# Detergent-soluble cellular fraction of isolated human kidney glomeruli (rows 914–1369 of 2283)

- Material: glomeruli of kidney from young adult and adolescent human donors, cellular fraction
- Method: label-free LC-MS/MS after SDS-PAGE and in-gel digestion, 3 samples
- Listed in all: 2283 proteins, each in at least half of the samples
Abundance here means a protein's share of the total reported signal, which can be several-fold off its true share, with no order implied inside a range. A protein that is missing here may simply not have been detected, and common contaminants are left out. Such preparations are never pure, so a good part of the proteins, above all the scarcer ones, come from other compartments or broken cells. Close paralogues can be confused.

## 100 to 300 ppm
- ACAD11 – Acyl-CoA dehydrogenase family member 11
- AIF1L – Allograft inflammatory factor 1-like
- CKMT2 – Creatine kinase S-type, mitochondrial
- DHODH – Dihydroorotate dehydrogenase (quinone), mitochondrial
- F3 – Tissue factor
- GALNT2 – Polypeptide N-acetylgalactosaminyltransferase 2
- GSS – Glutathione synthetase
- IDH3G – Isocitrate dehydrogenase
- IGFBP7 – Insulin-like growth factor-binding protein 7
- KARS1 – Lysine--tRNA ligase
- MACROD1 – ADP-ribose glycohydrolase MACROD1
- MACROH2A1 – Core histone macro-H2A.1
- MYADM – Myeloid-associated differentiation marker
- PITRM1 – Presequence protease, mitochondrial
- PRAF2 – PRA1 family protein 2
- PSMB4 – Proteasome subunit beta type-4
- PSME2 – cell migration-inducing protein 22
- RAP1A – Ras-related protein Rap-1A
- RAP2B – Uncharacterized protein DKFZp547A0616
- RPS10 – Small ribosomal subunit protein eS10
- RPS3 – Small ribosomal subunit protein uS3
- SLC6A19 – Sodium-dependent neutral amino acid transporter B(0)AT1
- TMEM30A – Cell cycle control protein 50A
- TTC38 – Uncharacterized protein
- TTR – Transthyretin
- UFL1 – E3 UFM1-protein ligase 1

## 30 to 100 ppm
- A0A087WUL9 – 26S proteasome non-ATPase regulatory subunit 13
- A0A087WUQ6 – Glutathione peroxidase
- ABCB7 – Iron-sulfur clusters transporter ABCB7, mitochondrial
- ABHD12 – Lysophosphatidylserine lipase ABHD12
- ACE2 – Angiotensin-converting enzyme 2
- ACOX2 – Peroxisomal acyl-coenzyme A oxidase 2
- ACSL4 – Acyl-CoA synthetase 4
- ACSM3 – Acyl-coenzyme A synthetase ACSM3, mitochondrial
- ACSS3 – Acyl-CoA synthetase short-chain family member 3, mitochondrial
- ACTR1A – cDNA FLJ55002, highly similar to Alpha-centractin
- ADGRE5 – Adhesion G protein-coupled receptor E5
- ADPGK – ADP-dependent glucokinase
- AGXT2 – alanine--glyoxylate aminotransferase 2
- AKR1B1 – Aldo-keto reductase family 1 member B1
- AKR7A3 – Aldo-keto reductase family 7 member A3
- ALAD – Delta-aminolevulinic acid dehydratase
- ALCAM – CD166 antigen
- ALG11 – GDP-Man:Man(3)GlcNAc(2)-PP-Dol alpha-1,2-mannosyltransferase
- ALG5 – cDNA FLJ56758, highly similar to Dolichyl-phosphate beta-glucosyltransferase
- AMACR – cDNA FLJ10050 fis, clone HEMBA1001257, highly similar to Alpha-methylacyl-CoA racemase
- AMBP – Protein AMBP
- AMN – Protein amnionless
- ANK3 – Ankyrin-3
- ANO10 – Anoctamin-10
- AOC1 – Diamine oxidase [copper-containing]
- AOX1 – Aldehyde oxidase
- AP1G1 – cDNA FLJ46199 fis, clone TESTI4007965, highly similar to AP-1 complex subunit gamma-1
- APCS – Serum amyloid P-component
- APOB – apolipoprotein B (including Ag(x) antigen)
- APP
- ARF6 – ADP-ribosylation factor 6
- ARHGDIA – Rho GDP-dissociation inhibitor 1
- ARHGDIB – Rho GDP-dissociation inhibitor 2
- ARMC10 – Armadillo repeat-containing protein 10
- ARMCX3 – Armadillo repeat-containing X-linked protein 3
- ARPC1B – Actin-related protein 2/3 complex subunit 1B
- ASL – argininosuccinate lyase isoform 3
- ATAD1 – Outer mitochondrial transmembrane helix translocase
- ATP11A – Phospholipid-transporting ATPase IH
- ATP6AP1 – cDNA FLJ33764 fis, clone BRCOC2000360, highly similar to Vacuolar ATP synthase subunit S1
- ATP6V0A4 – V-type proton ATPase 116 kDa subunit a 4
- ATP6V1B1 – cDNA FLJ57632, highly similar to Vacuolar ATP synthase subunit B, kidney isoform
- ATP6V1C1 – V-type proton ATPase subunit C 1
- ATP6V1G1 – V-type proton ATPase subunit G 1
- ATPAF2 – ATP synthase mitochondrial F1 complex assembly factor 2
- AZGP1 – Zinc-alpha-2-glycoprotein
- BAX – Apoptosis regulator BAX
- BCL2L13 – Bcl-2-like protein 13
- BLMH – Bleomycin hydrolase
- BLVRB – Flavin reductase (NADPH)
- BPHL – Serine hydrolase BPHL
- BPNT2 – Golgi-resident adenosine 3',5'-bisphosphate 3'-phosphatase
- BST1 – ADP-ribosyl cyclase/cyclic ADP-ribose hydrolase 2
- BTN2A1 – Butyrophilin subfamily 2 member A1
- BTNL9 – Butyrophilin-like protein 9
- C14orf159 – C14orf159 protein
- CALU – cDNA FLJ14554 fis, clone NT2RM2001839, highly similar to Calumenin
- CAND1 – Cullin-associated NEDD8-dissociated protein 1
- CAPN5 – cDNA FLJ46245 fis, clone TESTI4020596, highly similar to Homo sapiens calpain 5 (CAPN5)
- CAPZA2 – F-actin-capping protein subunit alpha-2
- CBR4 – 3-oxoacyl-[acyl-carrier-protein] reductase
- CCDC51 – Mitochondrial potassium channel
- CCDC90B
- CD200 – OX-2 membrane glycoprotein
- CD82 – tetraspanin
- CDC5L – cDNA FLJ16777 fis, clone BRHIP2029567, highly similar to Cell division cycle 5-like protein
- CDH13 – Cadherin-13
- CDHR2 – Cadherin-related family member 2
- CHP1 – Calcineurin B homologous protein 1
- CLPB – Mitochondrial disaggregase
- CLPP – ATP-dependent Clp protease proteolytic subunit, mitochondrial
- CLPTM1L – Cisplatin resistance related protein CRR9p, isoform CRA_c
- CLTA – Clathrin light chain A
- CNN3 – Calponin-3
- CNPY2 – Protein canopy homolog 2
- COL4A3 – Collagen alpha-3(IV) chain
- COL4A4 – Collagen alpha-4(IV) chain
- COMTD1 – Catechol O-methyltransferase domain-containing protein 1
- COPB1 – Coatomer subunit beta
- COPB2 – Coatomer subunit beta'
- COPG1 – Coatomer subunit gamma-1
- COQ5 – 2-methoxy-6-polyprenyl-1,4-benzoquinol methylase, mitochondrial
- COQ7 – 5-demethoxyubiquinone hydroxylase, mitochondrial
- COQ9 – Ubiquinone biosynthesis protein COQ9, mitochondrial
- COTL1 – Coactosin-like protein
- COX20 – Cytochrome c oxidase assembly protein COX20, mitochondrial
- CPM – Carboxypeptidase M
- CPNE2 – Copine-2
- CPNE3 – Copine-3
- CPQ – Carboxypeptidase Q
- CRAT – Carnitine O-acetyltransferase
- CRELD1 – Cysteine-rich with EGF-like domains 1, isoform CRA_b
- CRTAP – cDNA FLJ44469 fis, clone UTERU2026090, highly similar to Cartilage-associated protein
- CRYAA – Alpha-crystallin A chain
- CRYM – Ketimine reductase mu-crystallin
- CSRP1 – Cysteine and glycine-rich protein 1
- CTSA – cDNA FLJ60397, highly similar to Lysosomal protective protein
- CTSC – Dipeptidyl peptidase 1
- CTSH – Pro-cathepsin H
- CYP27A1 – Sterol 26-hydroxylase, mitochondrial
- CYP4F3 – Cytochrome P450 4F3
- CYP51A1 – Lanosterol 14-alpha demethylase
- DAO – D-amino-acid oxidase isoform 2
- DCTN4 – Dynactin subunit 4
- DDT – D-dopachrome decarboxylase
- DDX17 – Probable ATP-dependent RNA helicase DDX17
- DDX39B – spliceosome RNA helicase DDX39B
- DHRS7B – Dehydrogenase/reductase SDR family member 7B
- DIABLO – Diablo IAP-binding mitochondrial protein
- DNAJA1 – DnaJ homolog subfamily A member 1
- DNAJB11 – DnaJ homolog subfamily B member 11
- DNAJC13 – DnaJ homolog subfamily C member 13
- DNAJC3 – DnaJ homolog subfamily C member 3
- DNAJC5 – FLJ00095 protein
- DNPEP – aspartyl aminopeptidase, isoform CRA_b
- DNPH1 – 5-hydroxymethyl-dUMP N-hydrolase
- DPM3 – Dpm3 protein
- DPYSL3 – DPYSL3 protein
- DSTN – cDNA, FLJ78893, highly similar to Destrin
- DUT – Deoxyuridine 5'-triphosphate nucleotidohydrolase, mitochondrial
- ECE1 – Endothelin-converting enzyme 1
- ECHDC2 – Enoyl-CoA hydratase domain-containing protein 2, mitochondrial
- EFR3A – Protein EFR3 homolog A
- EIF3A – Eukaryotic translation initiation factor 3 subunit A
- EIF5A – eukaryotic translation initiation factor 5A
- ELMOD2 – ELMO domain-containing protein 2
- EMC3 – ER membrane protein complex subunit 3
- EMC4 – ER membrane protein complex subunit 4
- EMC7 – Chromosome 15 open reading frame 24, isoform CRA_b
- EML1 – Echinoderm microtubule-associated protein-like 1
- ENPP1 – Ectonucleotide pyrophosphatase/phosphodiesterase family member 1
- ENTPD1 – Ectonucleoside triphosphate diphosphohydrolase 1
- ERGIC3 – Endoplasmic reticulum-Golgi intermediate compartment protein 3
- ETHE1 – Ethylmalonic encephalopathy 1 isoform 2
- EXOC3L2 – Exocyst complex component 3-like protein 2
- FAAH – Fatty-acid amide hydrolase 1
- FABP5 – Fatty acid-binding protein, epidermal
- FAF2 – FAS-associated factor 2
- FAM234A – Protein FAM234A
- FAM3C – Protein FAM3C
- FARP1 – FERM, ARHGEF and pleckstrin domain-containing protein 1
- FGB – Fibrinogen beta chain
- FGG – Fibrinogen gamma chain
- FIS1 – Mitochondrial fission 1 protein
- FKBP9 – Peptidyl-prolyl cis-trans isomerase FKBP9
- FREM2 – FRAS1-related extracellular matrix protein 2
- FUNDC2 – FUN14 domain-containing protein 2
- GAA – Lysosomal alpha-glucosidase
- GANAB – Neutral alpha-glucosidase AB
- GBA1 – Lysosomal acid glucosylceramidase
- GCDH – Glutaryl-CoA dehydrogenase, mitochondrial
- GDI1 – Rab GDP dissociation inhibitor alpha
- GGACT – Gamma-glutamylaminecyclotransferase
- GHDC – GH3 domain-containing protein
- GLB1 – Beta-galactosidase
- GLDC – Glycine dehydrogenase (decarboxylating), mitochondrial
- GLO1 – Lactoylglutathione lyase
- GLOD4 – CGI-150 protein
- GLYATL1 – Glycine N-acyltransferase-like protein 1
- GM2A – Ganglioside GM2 activator
- GNS – N-acetylglucosamine-6-sulfatase
- GOLGA7 – Golgin subfamily A member 7
- GPD1L – Glycerol-3-phosphate dehydrogenase 1-like protein
- GSTM1 – Glutathione S-transferase Mu 1
- GSTO1 – Glutathione S-transferase omega-1
- GSTT1 – Glutathione S-transferase theta-1
- GUSB – Beta-glucuronidase
- H2BC20P – Putative histone H2B type 2-C
- HAGH – Hydroxyacylglutathione hydrolase, mitochondrial
- HARS2 – cDNA, FLJ93437, highly similar to Homo sapiens histidyl-tRNA synthetase-like (HARSL), mRNA
- HDHD3 – haloacid dehalogenase-like hydrolase domain containing 3, isoform CRA_a
- HEBP1 – Heme-binding protein 1
- HEXA – HexA protein
- HEXB – Beta-hexosaminidase subunit beta
- HINT2 – protein kinase C inhibitor-2
- HIP1 – Huntingtin-interacting protein 1
- HLA-A – HLA class I histocompatibility antigen, A alpha chain
- HLA-DQA1 – HLA class II histocompatibility antigen, DQ alpha 1 chain
- HLA-E – HLA class I histocompatibility antigen, alpha chain E
- HMOX1 – Heme oxygenase 1
- HMOX2 – Hmox2 protein
- HNRNPA1 – Heterogeneous nuclear ribonucleoprotein A1
- HNRNPA3 – Heterogeneous nuclear ribonucleoprotein A3
- HNRNPD – heterogeneous nuclear ribonucleoprotein D0
- HNRNPF – Heterogeneous nuclear ribonucleoprotein F
- HNRNPK – cDNA FLJ54552, highly similar to Heterogeneous nuclear ribonucleoprotein K
- HNRNPR – Uncharacterized protein DKFZp686A13234
- HNRNPU – Heterogeneous nuclear ribonucleoprotein U
- HRAS – GTPase HRas
- HSPA4 – Heat shock 70 kDa protein 4
- IER3IP1 – immediate early response 3-interacting protein 1
- IGHG2 – Uncharacterized protein DKFZp686I04196
- ILF2 – Interleukin enhancer-binding factor 2
- IPO5 – Importin-5
- ITGA11 – Integrin alpha-11
- ITPR2 – Inositol 1,4,5-trisphosphate-gated calcium channel ITPR2
- JAM2 – Junctional adhesion molecule B
- K7EJH8 – Alpha-actinin-4
- KDELR1 – ER lumen protein-retaining receptor 1
- KDSR – 3-ketodihydrosphingosine reductase
- KPNB1 – Importin subunit beta-1
- KTN1 – Kinectin
- KYAT3 – Kynurenine--oxoglutarate transaminase 3
- L1CAM – Neural cell adhesion molecule L1
- LACTB – Serine beta-lactamase-like protein LACTB, mitochondrial
- LACTB2 – Endoribonuclease LACTB2
- LANCL1 – Lancl1 protein
- LBR – lamin B receptor, isoform CRA_a
- LEMD3 – Inner nuclear membrane protein Man1
- LGALS8 – Galectin
- LIMS2 – LIM and senescent cell antigen-like-containing domain protein
- LMAN2L – VIP36-like protein
- LMF2 – Lipase maturation factor 2
- LMNB1 – Lamin-B1
- LSR – Lipolysis-stimulated lipoprotein receptor
- LSS – Lanosterol synthase
- LTA4H – Leukotriene A-4 hydrolase
- LUM – Lumican
- LYPLA1 – Acyl-protein thioesterase 1
- LYPLAL1 – Lysophospholipase-like protein 1
- MACF1 – Microtubule-actin cross-linking factor 1, isoforms 1/2/3/5
- MAIP1 – m-AAA protease-interacting protein 1, mitochondrial
- MAPK1 – Mitogen-activated protein kinase 1
- MARCHF5 – E3 ubiquitin-protein ligase MARCHF5
- MBLAC2 – Acyl-coenzyme A thioesterase MBLAC2
- MCCC1 – Methylcrotonoyl-CoA carboxylase subunit alpha, mitochondrial
- MESD – LRP chaperone MESD
- MGST2 – Microsomal glutathione S-transferase 2
- MIA3 – Transport and Golgi organization protein 1 homolog
- MLYCD – Malonyl-CoA decarboxylase, mitochondrial
- MRC1 – Mannose receptor
- MRGPRF – Mas-related G-protein coupled receptor member F
- MSRA – Mitochondrial peptide methionine sulfoxide reductase
- MTHFD1 – C-1-tetrahydrofolate synthase, cytoplasmic
- MUC1 – MUC1 isoform Z-LSP
- MYDGF – Myeloid-derived growth factor
- MYL9 – Myosin regulatory light polypeptide 9
- MYO1B – Unconventional myosin-Ib
- MYO1D – Unconventional myosin-Id
- MYO1E – Unconventional myosin-Ie
- NARS1 – Asparagine--tRNA ligase, cytoplasmic
- NCKAP1 – Nck-associated protein 1
- NDUFAB1 – Acyl carrier protein, mitochondrial
- NDUFS6 – NADH dehydrogenase [ubiquinone] iron-sulfur protein 6, mitochondrial
- NGFR – Tumor necrosis factor receptor superfamily member 16
- NID2 – Nidogen-2
- NIT1 – Deaminated glutathione amidase
- NME3 – Nucleoside diphosphate kinase 3
- NPM1 – Nucleophosmin
- NQO2 – NAD(P)H dehydrogenase, quinone 2, isoform CRA_a
- NSDHL – Sterol-4-alpha-carboxylate 3-dehydrogenase, decarboxylating
- NUP155 – Nuclear pore complex protein Nup155
- NUP205 – Nuclear pore complex protein Nup205
- NUP93 – Nuclear pore complex protein Nup93
- OAT – Ornithine aminotransferase, mitochondrial
- ODR4 – Protein odr-4 homolog
- OPA3 – Optic atrophy 3 protein
- ORM1 – Alpha-1-acid glycoprotein 1
- P0DOX6 – Immunoglobulin mu heavy chain
- PBXIP1 – cDNA FLJ58285, highly similar to Homo sapiens pre-B-cell leukemia transcription factor interacting protein 1 (PBXIP1), mRNA
- PCBP1 – Poly(rC)-binding protein 1
- PDLIM2 – PDZ and LIM domain protein 2
- PDP1 – cDNA FLJ32517 fis, clone SMINT1000117, highly similar to Pyruvate dehydrogenase (lipoamide)-phosphatase 1
- PDPR – Pyruvate dehydrogenase phosphatase regulatory subunit, mitochondrial
- PECR – Peroxisomal trans-2-enoyl-CoA reductase
- PEX11B – Peroxisomal membrane protein 11B
- PGD – 6-phosphogluconate dehydrogenase, decarboxylating
- PHGDH – D-3-phosphoglycerate dehydrogenase
- PI4K2A – Phosphatidylinositol 4-kinase type 2-alpha
- PICALM – cDNA FLJ75056, highly similar to Homo sapiens phosphatidylinositol binding clathrin assembly protein (PICALM), mRNA
- PIEZO1 – Piezo-type mechanosensitive ion channel component
- PIGR – Polymeric immunoglobulin receptor
- PIPOX – Pipox protein
- PKP1 – Plakophilin-1
- PKP4 – Plakophilin-4
- PLA2R1 – Secretory phospholipase A2 receptor
- PLOD3 – Multifunctional procollagen lysine hydroxylase and glycosyltransferase LH3
- PMPCA – Mitochondrial-processing peptidase subunit alpha
- POFUT1 – GDP-fucose protein O-fucosyltransferase 1
- POGLUT3 – Protein O-glucosyltransferase 3
- POSTN – Periostin
- PPA1 – Inorganic pyrophosphatase
- PPT1 – Palmitoyl-protein thioesterase 1
- PRCP – cDNA FLJ57232, highly similar to Lysosomal Pro-X carboxypeptidase
- PREB – Guanine nucleotide-exchange factor SEC12
- PRKAR2A – cDNA FLJ75444, highly similar to Homo sapiens protein kinase, cAMP-dependent, regulatory, type II, alpha (PRKAR2A), mRNA
- PRODH – Proline dehydrogenase 1, mitochondrial
- PRPF8 – Pre-mRNA-processing-splicing factor 8
- PSMA1 – Proteasome subunit alpha type-1
- PSMA3 – Proteasome subunit alpha type-3
- PSMB2 – Proteasome subunit beta type-2
- PTGFRN – PTGFRN protein
- PTGS1 – Prostaglandin G/H synthase 1
- PTRF – cDNA FLJ53495, highly similar to Polymerase I and transcript release factor
- PXMP2 – Peroxisomal membrane protein 2
- PYGB – alpha-1,4 glucan phosphorylase
- Q7Z4W8 – Heparin-binding protein HBp15
- Q86U75 – dihydropyrimidinase-like 2
- RAB18 – Ras-related protein Rab-18
- RAB5A – Ras-related protein Rab-5A
- RAB5B – Rab5B protein
- RAB8A – Ras-related protein Rab-8A
- RABL3 – Rab-like protein 3
- RARS1 – Arginine--tRNA ligase, cytoplasmic
- RBMX – RNA-binding motif protein, X chromosome
- RDH10 – Retinol dehydrogenase 10
- RETSAT – All-trans-retinol 13,14-reductase
- RHOT1 – Mitochondrial Rho GTPase
- RHOT2 – Mitochondrial Rho GTPase 2
- RMDN1 – Regulator of microtubule dynamics protein 1
- RMND1 – Required for meiotic nuclear division protein 1 homolog
- RNPEP – aminopeptidase B
- RPL10A – Large ribosomal subunit protein uL1
- RPL11 – Large ribosomal subunit protein uL5
- RPL14 – cDNA FLJ75556, highly similar to Homo sapiens ribosomal protein L14, mRNA
- RPL18 – 60S ribosomal protein L18
- RPL27A – ribosomal protein L27A
- RPL3 – Large ribosomal subunit protein uL3
- RPL30 – 60S ribosomal protein L30
- RPL4 – Large ribosomal subunit protein uL4
- RPL5 – Large ribosomal subunit protein uL18
- RRAS2 – Ras-related protein R-Ras2
- RSU1 – Ras suppressor protein 1
- RUSF1 – RUS1 family protein C16orf58
- RUVBL1 – RuvB-like helicase
- S100A11 – Protein S100-A11
- SAA1 – Serum amyloid A-1 protein
- SAA2 – Serum amyloid A-2 protein
- SAR1A – SARA1 protein
- SARS2 – Serine--tRNA ligase, mitochondrial
- SCAMP1 – secretory carrier-associated membrane protein
- SCAMP2 – Secretory carrier-associated membrane protein 2
- SCIN – Scinderin
- SCPEP1 – carboxypeptidase
- SDCBP – syndecan binding protein (syntenin), isoform CRA_a
- SDR39U1 – Epimerase family protein SDR39U1
- SEC61G – Protein transport protein Sec61 subunit gamma
- SEC63 – Translocation protein SEC63 homolog
- SEPT9 – septin 9, isoform CRA_a
- SEPTIN2 – Septin-2
- SERINC1 – Serine incorporator 1
- SERPINA3 – Alpha-1-antichymotrypsin
- SERPINA5 – cDNA FLJ55124, highly similar to Plasma serine protease inhibitor
- SERPINB1 – Leukocyte elastase inhibitor
- SF3B1 – Splicing factor 3B subunit 1
- SF3B3 – Splicing factor 3B subunit 3
- SFXN5 – Sideroflexin-5
- SLC12A7 – Solute carrier family 12 member 7
- SLC1A5 – Neutral amino acid transporter B(0)
- SLC22A12 – Solute carrier family 22 member 12
- SLC25A22 – Solute carrier family 25 (Mitochondrial carrier: glutamate), member 22, isoform CRA_a
- SLC25A35 – Solute carrier family 25 member 35
- SLC27A1 – Long-chain fatty acid transport protein 1
- SLC27A3 – Long-chain fatty acid transport protein 3
- SLC29A1 – Equilibrative nucleoside transporter 1
- SLC2A2 – Solute carrier family 2, facilitated glucose transporter member 2
- SLC2A5 – cDNA FLJ52355, highly similar to Solute carrier family 2, facilitated glucose transporter member 5
- SLC2A9 – Solute carrier family 2, facilitated glucose transporter member 9
- SLC30A9 – cDNA, FLJ93277, highly similar to Homo sapiens solute carrier family 30 (zinc transporter), member 9(SLC30A9), mRNA
- SLC33A1 – Acetyl-coenzyme A transporter 1
- SLC35A4 – SLC35A4 upstream open reading frame protein
- SLC39A14 – Metal cation symporter ZIP14
- SLC4A1 – Anion exchange protein
- SLC5A10 – Sodium/mannose cotransporter SLC5A10
- SNAP23 – Synaptosomal-associated protein 23
- SNAP29 – Synaptosomal-associated protein 29
- SND1 – cDNA, FLJ92620, highly similar to Homo sapiens staphylococcal nuclease domain containing 1 (SND1),mRNA
- SNRNP200 – SNRNP200 protein
- SNTB2 – Beta-2-syntrophin
- SOD3 – Extracellular superoxide dismutase [Cu-Zn]
- SPARC – Sparc
- SPCS1 – Signal peptidase complex subunit 1
- SPG7 – Mitochondrial inner membrane m-AAA protease component paraplegin
- SPR – Sepiapterin reductase
- SPTLC2 – Serine palmitoyltransferase 2
- SRI – Sorcin
- SRP14 – Signal recognition particle 14 kDa protein
- SRPR – SRPR protein
- SRSF7 – Serine/arginine-rich splicing factor 7
- ST13P4 – Putative protein FAM10A4
- STX18 – Syntaxin-18
- STX4 – Syntaxin-4
- STXBP2 – cDNA FLJ53447, highly similar to Syntaxin-binding protein 2
- STXBP3 – Syntaxin-binding protein 3
- SUMF2 – sulfatase modifying factor 2 isoform 2
- SURF1 – Surfeit locus protein 1
- SUSD2 – Sushi domain-containing protein 2
- TACSTD2 – Tumor-associated calcium signal transducer 2
- TBXAS1 – cDNA FLJ58823, highly similar to Thromboxane-A synthase
- TFRC – cDNA FLJ75881, highly similar to Homo sapiens transferrin receptor (p90, CD71) (TFRC), mRNA
- TGFBI – Transforming growth factor-beta-induced protein ig-h3
- TIMM44 – Mitochondrial import inner membrane translocase subunit TIM44
- TIMMDC1 – Complex I assembly factor TIMMDC1, mitochondrial
- TJP1 – Tight junction protein ZO-1
- TLR3 – TLR3 protein
- TMCO1 – Calcium load-activated calcium channel
- TMED1 – Transmembrane emp24 domain-containing protein 1
- TMEM11 – Transmembrane protein 11, mitochondrial
- TMEM120A – Transmembrane protein 120A
- TMEM126A – Transmembrane protein 126A
- TMEM165 – Putative divalent cation/proton antiporter TMEM165
- TMEM167A – Protein kish-A
- TMEM214 – TMEM214 protein
- TMEM70 – alternative protein TMEM70
- TMLHE – Trimethyllysine dioxygenase, mitochondrial
- TMPO – Lamina-associated polypeptide 2, isoforms beta/gamma
- TMT1B – Thiol S-methyltransferase TMT1B
- TMX2 – Thioredoxin-related transmembrane protein 2
- TNC – tenascin C (hexabrachion), isoform CRA_a
- TRAM1 – Translocating chain-associated membrane protein 1
- TXNDC17 – Thioredoxin domain-containing protein 17
- TXNRD2 – thioredoxin reductase 2, mitochondrial
- UBE2N – Ubiquitin-conjugating enzyme E2 N
- UFSP2 – Ufm1-specific protease 2
- UGDH – UDP-glucose 6-dehydrogenase
- UGP2 – UTP--glucose-1-phosphate uridylyltransferase
- UQCRH – UQCRH protein
- UTRN – Utrophin
- VAMP5 – Vesicle-associated membrane protein 5
- VAPB – Vesicle-associated membrane protein-associated protein B/C
- VCAM1 – Vascular cell adhesion protein 1
- VKORC1L1 – Vitamin K epoxide reductase complex subunit 1-like protein 1
- VPS26A – Vacuolar protein sorting-associated protein 26A
- WARS1 – Tryptophan--tRNA ligase, cytoplasmic
- WASHC5 – WASH complex subunit 5
- WDFY1 – WD repeat and FYVE domain-containing protein 1
- WFS1 – Wolframin
- XPNPEP2 – X-prolyl aminopeptidase (Aminopeptidase P) 2, membrane-bound
- YWHAG – 14-3-3 protein gamma
- YWHAH – 14-3-3 protein eta